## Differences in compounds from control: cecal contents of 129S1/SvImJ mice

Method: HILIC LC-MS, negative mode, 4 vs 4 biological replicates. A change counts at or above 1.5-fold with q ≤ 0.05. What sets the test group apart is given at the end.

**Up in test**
Glucuronic acid: 37x, 4/4 agree, q=4e-07; Sorbitol: 23x, 4/4 agree, q=6e-07; Lactose: 12x, 4/4 agree, q=6e-07; Isocitric acid: 10x, 4/4 agree, q=4e-05; 3-Hydroxybutyric acid: 9.8x, 4/4 agree, q=0.0007; Guanosine: 8.5x, 4/4 agree, q=3e-06; Orotic acid: 5.9x, 4/4 agree, q=0.0007; Sucrose: 4.4x, 4/4 agree, q=1e-05; Uric acid: 4.4x, 4/4 agree, q=0.0006; cAMP: 4.3x, 3/3 agree, q=0.009; Citric acid: 3.8x, 4/4 agree, q=0.0006; Lactic acid: 2.6x, 4/4 agree, q=0.0008; Cytidine: 2.4x, 4/4 agree, q=0.0005; Inosine: 2.2x, 4/4 agree, q=0.003; Uridine: 2x, 4/4 agree, q=0.002.

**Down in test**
2-Hydroxyglutaric acid: 27x, 4/4 agree, q=1e-06; Hypoxanthine: 13x, 4/4 agree, q=6e-07; Hydroxyphenylacetic acid: 11x, 3/3 agree, q=0.003; Hexose: 9.2x, 4/4 agree, q=5e-06; Xanthurenic acid: 6.7x, 4/4 agree, q=0.009; Succinic acid: 6x, 4/4 agree, q=4e-05; Nicotinic acid: 5.5x, 4/4 agree, q=0.0001; Pantothenic acid: 5.4x, 4/4 agree, q=0.0001; Glycerol 3-phosphate: 4.4x, 4/4 agree, q=0.0009; dCMP: 3.8x, 4/4 agree, q=0.0006; CMP: 3.6x, 3/3 agree, q=0.003; Uracil: 3.3x, 4/4 agree, q=0.0002; 3-Hydroxybenzoic acid: 3.1x, 4/4 agree, q=0.003.
Oxalic acid: 2.9x, 4/4 agree, q=0.003; Glycocholic acid: 2.4x, 4/4 agree, q=0.009; 3-Methyladipic acid or Pimelic acid: 2.2x, 4/4 agree, q=0.001; Xanthine: 1.8x, 4/4 agree, q=0.04.

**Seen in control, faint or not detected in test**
Chenodeoxycholic acid: 4/4 replicates; Cholic acid: 4/4 replicates; 2-Oxoglutaric acid: 4/4 replicates.

The two groups: vancomycin vs placebo, both on high-fat diet. 129S1/SvImJ mice were given vancomycin (1 g/L) or placebo in drinking water from 6 weeks of age and fed a 60%-fat diet from 7 to 11 weeks. Cecal contents were sampled after a two-hour fast and profiled by hydrophilic interaction LC-MS in negative ion mode. Oral vancomycin is poorly absorbed and acts mainly against Gram-positive bacteria in the gut.

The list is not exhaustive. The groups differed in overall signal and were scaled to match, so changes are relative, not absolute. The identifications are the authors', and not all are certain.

Several sugars and sugar derivatives accumulate with vancomycin: glucuronic acid, sorbitol, lactose and sucrose. This is consistent with less microbial fermentation of these substrates. Cholic and chenodeoxycholic acids are not detected in the vancomycin group, in line with loss of bile acid-deconjugating bacteria.